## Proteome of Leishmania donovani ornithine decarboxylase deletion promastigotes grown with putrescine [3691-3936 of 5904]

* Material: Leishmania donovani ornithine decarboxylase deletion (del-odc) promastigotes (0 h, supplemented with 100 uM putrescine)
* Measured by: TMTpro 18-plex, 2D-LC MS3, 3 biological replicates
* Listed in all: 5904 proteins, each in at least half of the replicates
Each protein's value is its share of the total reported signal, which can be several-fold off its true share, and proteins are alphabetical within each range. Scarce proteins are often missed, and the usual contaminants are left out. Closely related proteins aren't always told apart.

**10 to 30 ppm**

| Gene name | Protein |
| --- | --- |
| LDBPK_010020 | Nocturnin |
| LDBPK_010040 | GYF domain-containing protein |
| LDBPK_010130 | Uncharacterized protein |
| LDBPK_010400 | Dymeclin |
| LDBPK_010410 | Uncharacterized protein |
| LDBPK_010460 | Uncharacterized protein |
| LDBPK_010520 | Fatty acyl CoA synthetase 2, putative |
| LDBPK_010550 | Long chain fatty acid CoA ligase, putative |
| LDBPK_010740 | Uncharacterized protein |
| LDBPK_020050 | Uncharacterized protein |
| LDBPK_020210 | Glycosyltransferase (GlcNAc) family protein |
| LDBPK_040300 | Beta-fructofuranosidase, putative |
| LDBPK_040900 | Uncharacterized protein |
| LDBPK_050550 | Protein kinase, putative |
| LDBPK_050570 | Uncharacterized protein |
| LDBPK_050940 | Uncharacterized protein |
| LDBPK_060330 | Uncharacterized protein |
| LDBPK_060570 | Uncharacterized protein |
| LDBPK_060960 | 2,4-dienoyl-coa reductase-like protein |
| LDBPK_061050 | Uncharacterized protein |
| LDBPK_061100 | Fe2OG dioxygenase domain-containing protein |
| LDBPK_070080 | Uncharacterized protein |
| LDBPK_070200 | SIN1_PH domain-containing protein |
| LDBPK_070390 | Uncharacterized protein |
| LDBPK_070540 | WW domain-containing protein |
| LDBPK_070570 | QA-SNARE protein putative |
| LDBPK_070670 | Uncharacterized protein |
| LDBPK_070950 | Membrane-associated protein |
| LDBPK_080110 | Uncharacterized protein |
| LDBPK_081060 | Uncharacterized protein |
| LDBPK_081300 | Histone deacetylase, putative |
| LDBPK_090490 | Hypothetical tetratricopeptide repeat protein |
| LDBPK_090710 | tRNA(Phe) 7-((3-amino-3-carboxypropyl)-4-demethylwyosine(37)-N(4))-methyltransferase |
| LDBPK_090880 | DEAD/DEAH box helicase-like protein |
| LDBPK_100290 | Exonuclease domain-containing protein |
| LDBPK_101210 | Hypothetical_protein_conserved |
| LDBPK_101260 | Small GTP-binding protein Rab7, putative |
| LDBPK_110110 | Protein kinase, putative |
| LDBPK_110170 | 3-PAP domain-containing protein |
| LDBPK_110420 | Chromatin binding protein, putative |
| LDBPK_110680 | Nodulin-like domain-containing protein |
| LDBPK_110750 | Uncharacterized protein |
| LDBPK_111190 | Organic solute transporter Ostalpha family protein |
| LDBPK_120240 | Uncharacterized protein |
| LDBPK_120260 | Helicase C-terminal domain-containing protein |
| LDBPK_120330 | PUM-HD domain-containing protein |
| LDBPK_120560 | Tetratricopeptide repeat/TPR repeat, putative |
| LDBPK_120810 | VTT domain-containing protein |
| LDBPK_130130 | Kinesin-like protein |
| LDBPK_130140 | Uncharacterized protein |
| LDBPK_130300 | Long-chain-fatty acid-CoA ligase protein, putative |
| LDBPK_130820 | Glycosyltransferase family-like protein |
| LDBPK_140040 | Bifunctional helicase and thymine dioxygenase JBP2 |
| LDBPK_140100 | Uncharacterized protein |
| LDBPK_140300 | Uncharacterized protein |
| LDBPK_140440 | mRNA 5'-phosphatase |
| LDBPK_140820 | Guanine nucleotide-binding protein-like protein |
| LDBPK_140850 | Uncharacterized protein |
| LDBPK_150260 | Guanine nucleotide-binding protein subunit beta-like protein |
| LDBPK_150280 | Nonspecific lipid-transfer protein, putative |
| LDBPK_150540 | Ecotin, putative |
| LDBPK_150630 | Uncharacterized protein |
| LDBPK_150690 | Uncharacterized protein |
| LDBPK_150760 | Flavoprotein monooxygenase, putative |
| LDBPK_150980 | Protein phosphatase 2A regulatory subunit, putative |
| LDBPK_160580 | Dihydroorotase, putative |
| LDBPK_160770 | Uncharacterized protein |
| LDBPK_160830 | Fe-S_biosyn domain-containing protein |
| LDBPK_160930 | Flagellar calcium-binding protein, putative |
| LDBPK_160970 | Uncharacterized protein |
| LDBPK_161320 | Uncharacterized protein |
| LDBPK_170490 | Uncharacterized protein |
| LDBPK_171090 | Uncharacterized protein |
| LDBPK_171240 | WW domain-containing protein |
| LDBPK_171360 | SSD domain-containing protein |
| LDBPK_171410 | Methyltranfer_dom domain-containing protein |
| LDBPK_180120 | ARF-like 2-binding protein, putative |
| LDBPK_180380 | Hypothetical_protein_conserved |
| LDBPK_180870 | Uncharacterized protein |
| LDBPK_190010 | t-SNARE coiled-coil homology domain-containing protein |
| LDBPK_191620 | ATP-dependent zinc metallopeptidase, putative |
| LDBPK_191650 | Potassium voltage-gated channel, putative |
| LDBPK_200050 | Uncharacterized protein |
| LDBPK_200770 | Uncharacterized protein |
| LDBPK_201520 | Uncharacterized protein |
| LDBPK_201700 | RNA ligase (ATP) |
| LDBPK_210140 | Uncharacterized protein |
| LDBPK_210790 | Uncharacterized protein |
| LDBPK_211000 | Protein kinase domain-containing protein |
| LDBPK_211360 | Uncharacterized protein |
| LDBPK_211720 | Uncharacterized protein |
| LDBPK_211850 | Uncharacterized protein |
| LDBPK_212210 | Peroxisomal membrane protein PEX14 |
| LDBPK_220011 | mRNA (guanine-N(7))-methyltransferase |
| LDBPK_220760 | Uncharacterized protein |
| LDBPK_221200 | Palmitoyltransferase |
| LDBPK_230010 | Uncharacterized protein |
| LDBPK_230300 | Citrulline--aspartate ligase |
| LDBPK_230390 | Uncharacterized protein |
| LDBPK_231310 | Uncharacterized protein |
| LDBPK_231540 | Uncharacterized protein |
| LDBPK_231560 | Lathosterol oxidase-like protein |
| LDBPK_231580 | Uncharacterized protein |
| LDBPK_231740 | Uncharacterized protein |
| LDBPK_231970 | Neutral sphingomyelinase activation associated factor-like protein |
| LDBPK_240160 | Phosducin domain-containing protein |
| LDBPK_240300 | Uncharacterized protein |
| LDBPK_240590 | Hypothetical predicted transmembrane protein |
| LDBPK_240820 | Uncharacterized protein |
| LDBPK_240950 | Anaphase-promoting complex subunit 4 WD40 domain-containing protein |
| LDBPK_241320 | WASH complex subunit 7 family protein |
| LDBPK_241350 | Peptidyl-prolyl cis-trans isomerase-like protein |
| LDBPK_241380 | Translation initiation factor IF-2, putative |
| LDBPK_250010 | Beta galactofuranosyl transferase |
| LDBPK_250310 | Uncharacterized protein |
| LDBPK_250490 | Myosin head (Motor domain) family protein |
| LDBPK_251230 | Modification methylase-like protein |
| LDBPK_251320 | NPL4 domain-containing protein |
| LDBPK_251550 | Rab3 GTPase-activating protein catalytic subunit |
| LDBPK_251580 | Protein kinase, putative |
| LDBPK_252320 | PH-like domain-containing protein |
| LDBPK_252400 | RING-type domain-containing protein |
| LDBPK_260110 | Uncharacterized protein |
| LDBPK_261450 | CAAX farnesyltransferase subunit beta |
| LDBPK_261600 | Phosphatidate cytidylyltransferase |
| LDBPK_262180 | Uncharacterized protein |
| LDBPK_262330 | Uncharacterized protein |
| LDBPK_262530 | Uncharacterized protein |
| LDBPK_262640 | FAD_binding_3 domain-containing protein |
| LDBPK_270420 | Heat shock protein DNAJ, putative |
| LDBPK_270540 | Cyclic nucleotide-binding domain-containing protein |
| LDBPK_270810 | Uncharacterized protein |
| LDBPK_271280 | Uncharacterized protein |
| LDBPK_271700 | Protein kinase-like protein |
| LDBPK_271730 | GTP binding protein, putative |
| LDBPK_271740 | Dual specificity phosphatase, catalytic domain family protein |
| LDBPK_272040 | MSP domain-containing protein |
| LDBPK_280020 | Uncharacterized protein |
| LDBPK_280380 | Uncharacterized protein |
| LDBPK_280410 | Phosphoadenosine phosphosulfate reductase-like protein |
| LDBPK_280440 | HIT zinc finger/Zinc finger C-x8-C-x5-C-x3-H type (And similar), putative |
| LDBPK_280530 | Uncharacterized protein |
| LDBPK_280810 | DNA repair protein, putative |
| LDBPK_280880 | Uncharacterized protein |
| LDBPK_281450 | Haloacid dehalogenase-like hydrolase family protein |
| LDBPK_281560 | Uncharacterized protein |
| LDBPK_281820 | Uncharacterized protein |
| LDBPK_283030 | Uncharacterized protein |
| LDBPK_290210 | SNF2 family N-terminal domain/Helicase conserved C-terminal domain containing protein, putative |
| LDBPK_290540 | Uncharacterized protein |
| LDBPK_290580 | Exonuclease domain-containing protein |
| LDBPK_290870 | Uncharacterized protein |
| LDBPK_291140 | KU70 protein, putative |
| LDBPK_291560 | Uncharacterized protein |
| LDBPK_292020 | C2H2-type domain-containing protein |
| LDBPK_292440 | Uncharacterized protein |
| LDBPK_292750 | Uncharacterized protein |
| LDBPK_300160 | Rubis-subs-bind domain-containing protein |
| LDBPK_300630 | Nitrate reductase, putative |
| LDBPK_300750 | Hypothetical_protein_conserved |
| LDBPK_300780 | Uncharacterized protein |
| LDBPK_301570 | tRNA pseudouridine synthase |
| LDBPK_301600 | PH domain-containing protein |
| LDBPK_301730 | Uncharacterized protein |
| LDBPK_302120 | Uncharacterized protein |
| LDBPK_302550 | Translin-associated factor X-interacting protein 1 N-terminal domain-containing protein |
| LDBPK_302720 | GRAM domain-containing protein |
| LDBPK_302730 | Afi1 domain-containing protein |
| LDBPK_302880 | Uncharacterized protein |
| LDBPK_311210 | Cytochrome b5 heme-binding domain-containing protein |
| LDBPK_312470 | Zinc transporter-like protein |
| LDBPK_320120 | Protein kinase, putative |
| LDBPK_320180 | U2 small nuclear ribonucleoprotein 40K, putative |
| LDBPK_320230 | Transmembrane protein |
| LDBPK_320680 | AKAP7_NLS domain-containing protein |
| LDBPK_320690 | Centrin, putative |
| LDBPK_321080 | Protein kinase, putative |
| LDBPK_321540 | Uncharacterized protein |
| LDBPK_321730 | Uncharacterized protein |
| LDBPK_321770 | Protein phosphatase 2C, putative |
| LDBPK_322120 | Uncharacterized protein |
| LDBPK_322430 | Uncharacterized protein |
| LDBPK_323160 | Uncharacterized protein |
| LDBPK_323310 | OBG-type G domain-containing protein |
| LDBPK_323630 | Uncharacterized protein |
| LDBPK_323660 | Ribosomal RNA-processing protein 43 |
| LDBPK_323720 | Robl_LC7 domain-containing protein |
| LDBPK_323910 | Phosphopyruvate hydratase |
| LDBPK_323980 | Uncharacterized protein |
| LDBPK_324040 | Cysteine protease |
| LDBPK_330230 | Uncharacterized protein |
| LDBPK_330550 | Uncharacterized protein |
| LDBPK_330640 | Protein FYV4, mitochondrial |
| LDBPK_330940 | Dnaj chaperone-like protein |
| LDBPK_331070 | PSP1 C-terminal domain-containing protein |
| LDBPK_331110 | Alpha/beta hydrolase family protein |
| LDBPK_331160 | CW-type domain-containing protein |
| LDBPK_331280 | F-box domain-containing protein |
| LDBPK_332150 | Uncharacterized protein |
| LDBPK_332380 | RING-type domain-containing protein |
| LDBPK_332800 | CCHC-type domain-containing protein |
| LDBPK_333290 | Exportin-1/Importin-beta-like domain-containing protein |
| LDBPK_333370 | EF-hand domain-containing protein |
| LDBPK_341240 | Putative ACR, YggU family, putative |
| LDBPK_341530 | Tyrosine phosphatase isoform, putative |
| LDBPK_341810 | Uncharacterized protein |
| LDBPK_341850 | Uncharacterized protein |
| LDBPK_341980 | Endo/exonuclease/phosphatase domain-containing protein |
| LDBPK_342900 | Uncharacterized protein |
| LDBPK_343110 | Cytochrome p450-like protein |
| LDBPK_343700 | Uncharacterized protein |
| LDBPK_343880 | Uncharacterized protein |
| LDBPK_350560 | Phosphatidylinositol-4-phosphate 5-kinase-like, putative |
| LDBPK_350850 | NADH-dependent fumarate reductase-like protein |
| LDBPK_350910 | Uncharacterized protein |
| LDBPK_351130 | Uncharacterized protein |
| LDBPK_351320 | Histone H4 |
| LDBPK_351410 | RRM domain-containing protein |
| LDBPK_351710 | PPIase cyclophilin-type domain-containing protein |
| LDBPK_352180 | Uncharacterized protein |
| LDBPK_352730 | BTB domain-containing protein |
| LDBPK_354420 | PGAP1-like family protein |
| LDBPK_354650 | 60Kd inner membrane family protein |
| LDBPK_355390 | Uncharacterized protein |
| LDBPK_360100 | Uncharacterized protein |
| LDBPK_360460 | Transcription factor IIa, putative |
| LDBPK_361070 | Uncharacterized protein |
| LDBPK_361620 | Leucine rich repeat family protein |
| LDBPK_361940 | Ribosomal_S5_C domain-containing protein |
| LDBPK_362290 | Dynein light chain |
| LDBPK_362710 | Glycerophosphocholine phosphodiesterase |
| LDBPK_362730 | Cyclin-e binding protein 1-like protein |
| LDBPK_363090 | Non-specific serine/threonine protein kinase |
| LDBPK_363450 | Macro domain family protein |
| LDBPK_363510 | Uncharacterized protein |
| LDBPK_363660 | Uncharacterized protein |
| LDBPK_364220 | Golgi SNARE protein-like protein |
| LDBPK_364870 | Uncharacterized protein |
| LDBPK_364930 | Alpha/beta hydrolase family protein |
| LDBPK_365180 | 2OG-Fe(II) oxygenase family protein |
| LDBPK_365500 | Endonuclease/exonuclease protein-like protein |
| LDBPK_365910 | DAO domain-containing protein |
| LDBPK_366050 | Uncharacterized protein |
| LDBPK_366470 | Vps54 domain-containing protein |
| LDBPK_366640 | Uncharacterized protein |
| LDBPK_367290 | Delta8 fatty acid desaturase-like protein |